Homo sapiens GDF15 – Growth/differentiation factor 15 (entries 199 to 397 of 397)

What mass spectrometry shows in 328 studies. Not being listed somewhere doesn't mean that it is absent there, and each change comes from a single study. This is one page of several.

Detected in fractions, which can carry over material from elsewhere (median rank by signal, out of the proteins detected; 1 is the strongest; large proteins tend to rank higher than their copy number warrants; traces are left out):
- MIHA cells, extracellular vesicles — #310 of 1800 (1 study)
- SW1573 cells, culture medium — #230 of 970 (1 study)
- adipose-derived stem cells, culture medium — #200 of 700 (1 study)
- K562 cells, extracellular vesicles — #260 of 1200 (1 study)
- LN-308 cells, culture medium — #250 of 1100 (1 study)
- HCC4006 cells, culture medium — #230 of 850 (1 study)
- pancreatic stellate cells, culture medium — #360 of 2100 (1 study)
- LS1034 cells, culture medium — #610 of 5700 (1 study)
- BxPC-3 cells, culture medium — #420 of 2600 (1 study)
- SUIT-2 cells, culture medium — #360 of 1900 (1 study)
- SH-SY5Y cells, extracellular neuromelanin-like granules — #360 of 1900 (1 study)
- HT-29 cells, extracellular vesicles — #400 of 2300 (1 study)
- HEK293 cells, culture medium — #460 of 2500 (1 study)
- vascular smooth muscle cells, extracellular vesicles — #580 of 3900 (1 study)
- HCT116 cells, mitochondria — #540 of 2700 (1 study)
- virions (Zaire ebolavirus with Homo sapiens) — #600 of 3300 (1 study)
- HCC4018 cells, culture medium — #410 of 1500 (1 study)
- brain microvascular endothelial cells, extracellular vesicles — #430 of 1500 (1 study)
- COLO 205 cells, extracellular vesicles — #530 of 2100 (1 study)
- brain microvascular endothelial cells, culture medium — #480 of 1700 (1 study)
- HNSCC cell lines, culture medium — #740 of 3000 (1 study)
- K562 cells, lysosomal insoluble fraction — #910 of 3600 (1 study)
- HCT116 cells, membranes — #1000 of 3800 (1 study)
- HCT116 cells, nucleus — #1300 of 4700 (1 study)

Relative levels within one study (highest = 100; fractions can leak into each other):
- skin cancer cell lines 100, pleura cancer cell lines 55, biliary tract cancer cell lines 47, stomach cancer cell lines 44, down to bone cancer cell lines 10
- BT-549 cells 100, HCC1954 cells 40, HCC1569 cells 11, HCC1187 cells 10, down to HCC70 cells 7
- HCC1419 cells 100, MCF7 cells 21, CAL-51 cells 18, HCC1143 cells 18, down to T47D cells 12
- BT-549 cells 100, MDA-MB-231 cells 46, HCC1937 cells 37, SUM185PE cells 36, down to MDA-MB-468 cells 21
- HT-29 cells 100, RKO cells 17, induced pluripotent stem cells 8
- foreskin fibroblasts 100, embryoid bodies 52, embryonic stem cells 29
- SK-MEL-1 cells 100, G-361 cells 35, SH-4 cells 8, SK-MEL-3 cells 2, down to RPMI-7951 cells 2
- PLC/PRF/5 cells 100, HuH-6 cells 75, HepG2 cells 71, Huh7 cells 33, down to PH5CH hepatocytes 2
- LNCaP cells 100, HepG2 cells 15, U2OS cells 4, K562 cells 2, down to A549 cells 1
- PLC/PRF/5 cells 100, Huh-6 cells 75, HepG2 cells 71, Huh7 cells 33, down to PH5CM-LTb1 cells 2
- NCI-H1437 cells culture medium 100, NCI-H1975 cells culture medium 24, NCI-H23 cells culture medium 7
- fractions of MDA-MB-231 cells: small extracellular vesicles 100, large extracellular vesicles 84, motile vesicles 16, blebbisomes 15

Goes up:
- PeS-9 (4 µM, 48 h) vs DMSO vehicle — human 22Rv1 prostate cancer cells — 6.9× (n=3)
- riboflavin-deficient vs 1 µM riboflavin medium, 96 h — human A375 melanoma cells — quantified only in deficient 96 h (n=5)
- about 31-33 weeks vs about 26 weeks of gestation — albumin-depleted amniotic fluid from pregnant women — 1.5× (n=7)
- DZNep vs vehicle, mock-infected — primary normal human bronchial epithelial cells (NHBE) grown in culture — 2.1× (n=6)
- SARS-CoV infection vs mock, both vehicle-treated — primary normal human bronchial epithelial cells (NHBE) grown in culture — 2× (n=6)
- SARS-CoV-2 infection vs mock, both vehicle-treated — primary normal human bronchial epithelial cells (NHBE) grown in culture — 2.1× (n=6)
- 3D culture vs 2D culture — human C3A hepatocellular carcinoma cells — 7.3× (n=3)
- ancestral SARS-CoV-2 (3 days) vs UV-inactivated ancestral virus — human Calu-3 lung adenocarcinoma cells — 1.6× (n=3)
- ancestral SARS-CoV-2 (3 days) vs not infected — human Calu-3 lung adenocarcinoma cells — 1.7× (n=3)
- alpha variant SARS-CoV-2 (3 days) vs not infected — human Calu-3 lung adenocarcinoma cells — 1.7× (n=3)
- alpha variant SARS-CoV-2 (7 days) vs not infected — human Calu-3 lung adenocarcinoma cells — 1.5× (n=3)
- interferon gamma (600 ng/ml, 48 h) vs DMSO vehicle control — colorectal cancer patient-derived organoid cells expanded in culture — 2.5× (n=3)
- 1% O2 vs 20% O2 for 7 days — primary human coronary artery endothelial cells cultured for 7 days — 2.1× (n=5)
- covalent PIN1 inhibitor CL41 vs DMSO — cultured human cells — 3.9× (n=2)
- covalent PIN1 inhibitor CL71 vs DMSO — cultured human cells — 2.9× (n=2)
- covalent PIN1 inhibitor CL74 vs DMSO — cultured human cells — 2.1× (n=2)
- STM METTL3 inhibitor vs DMSO — secreted proteins in conditioned medium of cultured human cells — 2.6× (n=4)
- embryoid body differentiation vs undifferentiated stem cells — embryoid bodies differentiated from human HS980 embryonic stem cells vs human HS980 embryonic stem cells — 1.8× (n=3)
- 10 uM niclosamide vs DMSO — human foreskin fibroblasts (HFF) — 15× (n=3, technical repeats)
- YRDC knockdown vs control knockdown, both in high threonine medium — human GSC456 glioblastoma stem cells — 1.9× (n=4)
- Melissa officinalis extract (375 µg/ml, 48 h) vs vehicle control — human HCT116 colorectal carcinoma cells — 1.4× (n=3)
- auranofin vs untreated control — human HCT116 colorectal carcinoma cells — 4.9× (n=3)
- CB039 (24 h) vs DMSO — human HCT-116 colon cancer cells — 2.4× (n=4)
- auxin-induced UPF1 depletion (6 h) vs DMSO — human HCT116 cells with auxin-inducible degron-tagged UPF1 — 2.1× (n=4)
- auxin-induced UPF1 depletion (12 h) vs DMSO — human HCT116 cells with auxin-inducible degron-tagged UPF1 — 3.2× (n=3)
- auxin-induced UPF1 depletion (15 h) vs DMSO — human HCT116 cells with auxin-inducible degron-tagged UPF1 — 3.5× (n=5)
- auxin-induced UPF1 depletion (18 h) vs DMSO — human HCT116 cells with auxin-inducible degron-tagged UPF1 — 4.1× (n=5)
- auxin-induced UPF1 depletion (24 h) vs DMSO — human HCT116 cells with auxin-inducible degron-tagged UPF1 — 5.7× (n=4)
- 1 µM tebufenpyrad (24 h) vs DMSO solvent control — culture medium of differentiated human HepaRG cells — 2.2× (n=3)
- 5 µM tebufenpyrad (24 h) vs DMSO solvent control — culture medium of differentiated human HepaRG cells — 8.7× (n=3)
- 10 µM tebufenpyrad (24 h) vs DMSO solvent control — culture medium of differentiated human HepaRG cells — 4.7× (n=3)
- 10 µM tebufenpyrad vs DMSO solvent control, 8 h — culture medium of differentiated human HepaRG cells — 8× (n=3)
- 10 µM tebufenpyrad vs DMSO solvent control, 24 h — culture medium of differentiated human HepaRG cells — 16× (n=3)
- serum-free substitute vs fetal bovine serum at seeding, 1 week culture — 3D spheroids of primary human hepatocytes — 3× (n=4)
- serum-free substitute vs fetal bovine serum at seeding, 2 weeks culture — 3D spheroids of primary human hepatocytes — 2.9× (n=4)
- serum-free substitute vs fetal bovine serum at seeding, 3 weeks culture — 3D spheroids of primary human hepatocytes — 2.6× (n=4)
- acetaminophen plus interleukin-6 vs interleukin-6 alone — human HepG2 hepatoma cells — 14× (n=3)
- diclofenac plus interleukin-6 vs interleukin-6 alone — human HepG2 hepatoma cells — 14× (n=3)
- acetaminophen vs DMSO vehicle — human HepG2 hepatoma cells — 17× (n=3)
- diclofenac vs DMSO vehicle — human HepG2 hepatoma cells — 13× (n=3)
- PRMT6 knockout vs none, both in JMJD5 knockout cells — human HepG2 cells — 1.7× (n=3)
- DFX (iron chelator) treatment vs untreated — human HepG2 cells — 1.7× (n=3)
- MG132 (from 2 h after infection) vs no MG132, in vaccinia virus infection at 12 h — human HFFF-TERT fibroblasts — 1.5× (n=3)
- LYN knockout vs wild type — secreted proteins in serum-free conditioned medium of human HS-5 bone marrow stromal cells — quantified only in LYN KO (n=3)
- miR-940 overexpression vs control pre-miR transfection — human HT-1080 fibrosarcoma cells — 5× (n=4)
- PHD2 and GSTP1 double knockout vs control — human HT29 colorectal cancer cells — 9.4× (n=3)
- 25 µM mitragynine (24 h) vs DMSO vehicle — human HT-29 colorectal adenocarcinoma cells — 4.8× (n=5)
- 50 µM mitragynine (24 h) vs DMSO vehicle — human HT-29 colorectal adenocarcinoma cells — 14× (n=5)
- 10 µM DUBTAC A1 (48 h) vs DMSO — human Huh7 cells — 5.4× (n=3)
- 1 mM FAC vs untreated — human Huh7 hepatoma cells — 2.3× (n=4)
- 10 mM FAC vs untreated — human Huh7 hepatoma cells — 5.9× (n=4)
- 1 mM FAC with copper vs untreated — human Huh7 hepatoma cells — 2.4× (n=4)
- 10 mM FAC with copper vs untreated — human Huh7 hepatoma cells — 5.2× (n=4)
- dengue virus 2 infection vs mock, in empty-vector control cells — human Huh7.5 hepatoma cells transduced with lentivirus — quantified only in control DENV (n=5)
- replicative senescent vs proliferative, both ATP-supplemented — NP-40-insoluble fraction of human IMR90 lung fibroblasts — 1.5× (n=4)
- replicative senescent vs proliferative — total lysate of human IMR90 lung fibroblasts — 1.6× (n=4)
- Inflachromene (5 days) vs untreated — proliferative early-passage human IMR90 lung fibroblasts — 6.8× (n=3)
- serum starvation (0.01% FBS, 1 day) vs complete medium — proliferative early-passage human IMR90 lung fibroblasts — quantified only in Starvation (n=3)
- 8 uM Bortezomib (4 h) vs untreated, proliferative cells — human IMR90 lung fibroblasts — quantified only in Prolif. + Bortezomib (n=4)
- 8 uM Bortezomib (4 h) vs untreated, senescent cells — human IMR90 lung fibroblasts — 4.5× (n=4)
- induced hepatocytes vs iPSCs, both control — induced hepatocytes differentiated from human iPSCs in culture vs human induced pluripotent stem cells — quantified only in iHep control (n=5)
- ML792 (400 nM, 48 h) vs DMSO vehicle — human ChiPS4 induced pluripotent stem cells — 3.3× (n=4)
- 2D monolayer vs 3D enteroid, both in organoid growth medium — human enteroid-derived intestinal epithelial cell monolayers vs human 3D intestinal enteroids — 11× (n=3)
- day 3 of neuronal differentiation vs undifferentiated iPSCs — human KOLF2.1J iPSCs differentiated into neurons in culture — 6.3× (n=5)
- day 4 of differentiation vs day 0 iPSCs — human Ff-I01 iPSCs differentiated into hepatocyte-like cells in 2D culture — 3.8× (n=2)
- day 7 of differentiation vs day 0 iPSCs — human Ff-I01 iPSCs differentiated into hepatocyte-like cells in 2D culture — 11× (n=3)
- day 9 of differentiation vs day 0 iPSCs — human Ff-I01 iPSCs differentiated into hepatocyte-like cells in 2D culture — 7.7× (n=3)
- day 11 of differentiation vs day 0 iPSCs — human Ff-I01 iPSCs differentiated into hepatocyte-like cells in 2D culture — 7.8× (n=3); this study has 3 more such comparisons
- basal-out suspension culture vs Matrigel culture, both in differentiation medium for 6 days — human jejunal enteroids derived from adult stem cells — 4.2× (n=4)
- apical-out suspension culture vs Matrigel culture, both in differentiation medium for 6 days — human jejunal enteroids derived from adult stem cells — 7× (n=4)
- pitavastatin (24 h) vs DMSO, in BRAF-inhibitor resistant cells — human K029A melanoma cells — 2.3× (n=3)
- CDS2 knockout vs control sgRNA — human K562 leukemia cells — 17× (n=4)
- ATP6V1E1 knockdown vs non-targeting control — lysosomes isolated by Lyso-IP from human K562 CRISPRi cells (total lysosomal extract) — 4.5× (n=3)
- imatinib-resistant ImR vs parental K562, both drug-free — human K562 chronic myeloid leukemia cells and their imatinib-resistant derivative ImR — 2.2× (n=4)
- hypoxia (1% O2, 48 h) then 5-day normoxic recovery vs normoxia at day 25 — iPSC-derived kidney organoids at day 25 of differentiation — quantified only in d25 post-hypoxia (n=4)
- TGF-β1 (96 h) vs untreated — culture medium of human kidney PDGFRβ+ mesenchymal cells — 1.6× (n=3)
- 10 nM R1881 vs ethanol vehicle — human LNCaP cells grown in charcoal-stripped serum medium — 3.8× (n=3)
- compound T (48 h) vs DMSO — human LNCaP cells — 12× (n=3)
- co-culture with MDA-MB-231 cells (24 h, Transwell) vs culture alone — human MCF7 breast cancer cells — 1.8× (n=3)
- FGF2 (24 h) vs control — human MCF-7 breast cancer cells — 4.9× (n=3)
- FGF4 (24 h) vs control — human MCF-7 breast cancer cells — 5.9× (n=3)
- STARD7 shRNA knockdown vs control shRNA — human MCF7 breast cancer cells — 1.8× (n=3)
- CD44 siRNA knockdown vs control — human MDA-MB-231 breast cancer cells — 1.6× (n=3)
- palbociclib (7 days) vs DMSO — serum-free culture medium of human MDA-MB-231 breast cancer cells — 1.5× (n=3)
- TR-57 (150 nM, 48 h) vs DMSO vehicle — human MDA-MB-231 triple-negative breast cancer cells — 4.3× (n=11)
- CD44 siRNA knockdown vs control — human MDA-MB-468 breast cancer cells — 1.5× (n=3)
- doxycycline-induced CTTN knockdown vs uninduced — Mel-167 circulating melanoma tumor cell line with doxycycline-inducible CTTN shRNA — 6.8× (n=3)
- talazoparib (50 nM, 48 h) vs DMSO — human MEL202 uveal melanoma cells with SF3B1 R625G mutation — 2.4× (n=3)
- talazoparib (50 nM, 48 h) vs DMSO — human MEL202 R625G-DEG (SF3B1 revertant, degron knock-in) uveal melanoma cells — 2.7× (n=2)
- FT709 (10 µM, 24 h) vs DMSO — human MiaPaCa-2 pancreatic cancer cells — 1.7× (n=6)
- WEHI-092 (10 µM, 24 h) vs DMSO — human MiaPaCa-2 pancreatic cancer cells — 3.1× (n=5)
- day 10 vs day 1 of differentiation, without IGF1 — primary human myotubes differentiated in culture from skeletal muscle myoblasts in serum-free medium — 3.3× (n=4)
- doxycycline-induced CDS2 knockout vs DMSO vehicle — human OMM2.5 uveal melanoma cells expressing Cas9 with a doxycycline-inducible CDS2 sgRNA — 1.8× (n=3)
- BCL2 inhibitor (72 h) vs DMSO — human high-grade serous ovarian cancer cells — 5.2× (n=3)
- RMC-7977 (168 h) vs DMSO — human PANC-1 pancreatic cancer cells — 2.5× (n=3)
- compound T (48 h) vs DMSO — human PC3 cells — 44× (n=3)
- β-boswellic acid (50 µM, 48 h) vs untreated — human PC-3 prostate cancer cells — 9.1× (n=3)
- METTL1 knockout vs control — human prostate cancer cell line clones edited with CRISPR-Cas9 — 2.6× (n=8)
- PDIA1 knockdown vs scrambled control — human prostate cancer cells — 3.5× (n=5)
- 10 µM TBBPA vs DMSO (8 days) — in vitro differentiated human SGBS adipocytes — 16× (n=4)
- 10 µM TCBPA vs DMSO (8 days) — in vitro differentiated human SGBS adipocytes — 6.5× (n=4)
- retinoic acid (7 days) vs vehicle — human SH-SY5Y neuroblastoma cells — quantified only in RA 7 d (n=3)
- retinoic acid then retinoic acid plus TPA in 10% FBS for 6 days vs undifferentiated — human SH-SY5Y neuroblastoma cells — 4.5× (n=3)
- differentiation for 10 days vs undifferentiated, wild type — human SH-SY5Y neuroblastoma cells — 8.4× (n=3)
- EPEC-2 infection (2 h) vs uninfected — human SNU-C5 colorectal cancer cells — 1.4× (n=2)
- hypoxia vs normoxia, both at pH 6.4 — human SW1222 colorectal cancer cells — 2.7× (n=3)
- acidic pH 6.4 vs pH 7.4, both in hypoxia — human SW1222 colorectal cancer cells — 2.8× (n=3)
- Pladienolide B (1.5 nM, 48 h) vs untreated — human SW620 colorectal adenocarcinoma cells — 1.6× (n=3)
- chloroquine vs untreated — small extracellular vesicles from human triple-negative breast cancer cells — 1.8× (n=3)
- CPSF6 knockdown vs non-silencing control, both at 37 °C — human U-2 OS osteosarcoma cells — quantified only in CPSF6 KD 37 °C (n=4)
- TBXT-inhibiting DARPin D4 vs control DARPin E3_5, both with non-targeting sgRNA — human UM-Chor1 chordoma cells expressing Cas9 — 2.3× (n=3)
- TBXT-inhibiting DARPin D4 vs control DARPin E3_5, both with IGFBP3 knockout — human UM-Chor1 chordoma cells expressing Cas9 — 2.3× (n=3)
- 100 mM ethanol for 48 h vs untreated — human VL-17A cells (HepG2 derivative overexpressing alcohol dehydrogenase and CYP2E1) — 2.5× (n=5)
- aging vs control — human WI-38 fibroblast cells — 1.7×

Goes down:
- conversion into adipocyte-like cells vs non-converted fibroblasts — normal human dermal fibroblasts cultured in vitro — 3.1× (n=6)
- rosiglitazone vs solvent control — adipocytes differentiated in culture from stromal vascular fraction cells of human subcutaneous adipose tissue — quantified only in solvent (n=7)
- 3D bioreactor vs 2D plate culture, supermeres — conditioned medium of human DiFi colorectal cancer cells — 7.5× (n=3)
- miR-497-5p mimic vs negative control mimic — human DLD-1 colorectal cancer cells — 1.6× (n=3)
- embryoid bodies vs iPSCs — embryoid bodies differentiated from human hi12 iPSCs vs human hi12 induced pluripotent stem cells — 1.6× (n=3)
- 40 µM berberine vs DMSO control — human HCT116 colon cancer cells — 2.4× (n=3, technical repeats)
- CSC-enriched spheroids in serum-free 3D culture vs adherent parental cells in serum-containing medium — human HCT116 colorectal cancer cells — 14× (n=3)
- JMJD5 knockout vs wild type — human HepG2 cells — 1.8× (n=3)
- testosterone, follistatin and myokine cocktail combined vs untreated — human embryonic stem cell-derived skeletal muscle myotubes (GENEA016 line) differentiated in culture — 1.6× (n=3)
- follistatin vs untreated — human embryonic stem cell-derived skeletal muscle myotubes (GENEA016 line) differentiated in culture — 2.2× (n=3)
- 5 uM alpha-amanitin (24 h) vs DMSO control — secretome (conditioned medium) of human Huh-7 cells — 1.8× (n=2)
- chronic BRAF-inhibitor resistant vs parental, both DMSO-treated — human K029A melanoma cells — 27× (n=3)
- pitavastatin plus GGPP vs pitavastatin alone, in BRAF-inhibitor resistant cells — human K029A melanoma cells — 1.4× (n=3)
- bicalutamide-resistant vs parental — human LNCaP prostate cancer cells grown as 3D organoids in matrix — 7.2× (n=4)
- apalutamide-resistant vs parental — human LNCaP prostate cancer cells grown as 3D organoids in matrix — 15× (n=4)
- squamous cell carcinoma vs adenocarcinoma — early-stage non-small cell lung cancer tumours — 1.5× (n=32)
- baicalein vs control, both stimulated with TGF-β1 — human MRC-5 lung fibroblast cells — 2× (n=3)
- IGF1 supplementation vs none, day 5 of differentiation — primary human myotubes differentiated in culture from skeletal muscle myoblasts in serum-free medium — 1.7× (n=4)
- IGF1 supplementation vs none, day 10 of differentiation — primary human myotubes differentiated in culture from skeletal muscle myoblasts in serum-free medium — 2.5× (n=4)
- IFN-γ (24 h) vs no IFN-γ, both with negative control siRNA — human NCI-H1944 lung adenocarcinoma cells — 1.5× (n=3)
- IFN-γ (48 h) vs no IFN-γ, both with negative control siRNA — human NCI-H1944 lung adenocarcinoma cells — 1.3× (n=3)
- RMC-7977 (24 h) vs DMSO — human PANC-1 pancreatic cancer cells — 2.1× (n=3)
- crenolanib vs PDGFB — conditioned medium of human pancreatic stellate cells — 3.1× (n=3)
- day 3 vs day 0 of neuronal induction, 2D culture — human ReNcell neural stem cells differentiated into neurons — 4.3× (n=2)
- day 8 vs day 0 of neuronal induction, 2D culture — human ReNcell neural stem cells differentiated into neurons — 2.8× (n=2)
- day 18 vs day 0 of neuronal induction, 2D culture — human ReNcell neural stem cells differentiated into neurons — 2.6× (n=2)
- 12 h after enzymatic dissociation vs undissociated monolayer — human induced pluripotent stem cell-derived retinal pigment epithelium monolayers — 2× (n=3)
- 48 h after enzymatic dissociation vs undissociated monolayer — human induced pluripotent stem cell-derived retinal pigment epithelium monolayers — 1.7× (n=3)
- 3% FBS vs 10% FBS, both with retinoic acid for 6 days — human SH-SY5Y neuroblastoma cells — 1.5× (n=3)
- MZ1-resistant vs parental — human SUM159 breast cancer cells — 3.5× (n=4)
- 2% DMSO vs N2B27 medium without DMSO — human naive pluripotent stem cells differentiated in 2D culture toward trophectoderm — 2×
- 32 °C vs 37 °C in CPSF6 knockdown cells — human U-2 OS osteosarcoma cells — 1.7× (n=4)
- laminar shear stress vs static — human umbilical vein endothelial cells (HUVEC) cultured under flow or static conditions — 2.2× (n=4)
- oscillatory shear stress vs static — human umbilical vein endothelial cells (HUVEC) cultured under flow or static conditions — 1.9× (n=4)

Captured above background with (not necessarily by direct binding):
- 3xFLAG-AMBRA1 pull-down vs 3xFLAG alone — anti-FLAG pull-downs from human CHLA-266 atypical teratoid rhabdoid tumor cells — 3.7× (n=5)
- LNA phosphorothioate SSO pull-down vs beads alone — streptavidin bead pull-downs from lysates of differentiated human KM571 muscle cells — quantified only in LNA SSO (n=3)
- 2'MOE phosphorothioate SSO pull-down vs beads alone — streptavidin bead pull-downs from lysates of differentiated human KM571 muscle cells — quantified only in 2'MOE SSO (n=3)
- AFG3L2 E408Q-His pull-down vs cells without His-tagged bait — anti-His pull-downs from human HEK293T Flp-In T-REx cells after DSP cross-linking and digitonin lysis — 7.6× (n=4)
- Ac4GalNAz-labelled pull-down vs vehicle (DMSO) pull-down — streptavidin pull-downs of newly synthesized extracellular matrix proteins from human NCI-H358 lung carcinoma cell tumoroids — quantified only in tumoroid Ac4GalNAz (n=4)

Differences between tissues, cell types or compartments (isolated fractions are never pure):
- blood outgrowth endothelial cells vs umbilical vein endothelial cells, both untreated — Homo sapiens — 2.1× higher (n=3)
- P1 subpopulation vs unfractionated bulk sEVs — Homo sapiens cardiac progenitor cells extracellular vesicles — quantified only in Bulk sEVs (n=4)
- foreskin fibroblasts vs HS980 embryonic stem cells — Homo sapiens — 3.4× higher (n=3)
- immortalized HCMEC/D3 cells vs primary HBMVEC — Homo sapiens — 6.5× lower (n=3)
- HCT116 vs HCT15 cells, both with BSA vehicle — Homo sapiens — 4.4× higher (n=6)
- hepatic stellate cells vs hepatocytes — Homo sapiens — quantified only in Stellate cells (n=3)
- HepG2 cells vs PH5CH hepatocytes — Homo sapiens — 20× higher (n=3)
- HT-29 cells vs iPSCs — Homo sapiens — 12× higher (n=3)
- MoVes vs small EVs — extracellular vesicles from human MDA-MB-231 breast cancer cells — 5.9× lower (n=3)
- PC3 vs 22RV1 cells, both vehicle controls in full medium — Homo sapiens — 10× lower (n=2)